== Naip6 – Baculoviral IAP repeat-containing protein 1f, Mus musculus [Q9JIB6] ==

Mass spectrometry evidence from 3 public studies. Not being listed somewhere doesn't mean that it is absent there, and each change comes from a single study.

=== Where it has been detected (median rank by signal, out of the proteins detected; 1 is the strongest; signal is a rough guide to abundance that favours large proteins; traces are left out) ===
• intestinal crypts: no. 2100 of 4100 (1 study)
• cortical GFP-negative cells: no. 3100 of 4700 (1 study)

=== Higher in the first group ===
• Compound 27 Elovl1 inhibitor (5 days) vs vehicle — cytoplasmic fraction of bone marrow cells from INR leukemic mice co-cultured with bone marrow endothelial cells — 1.7x (n=3)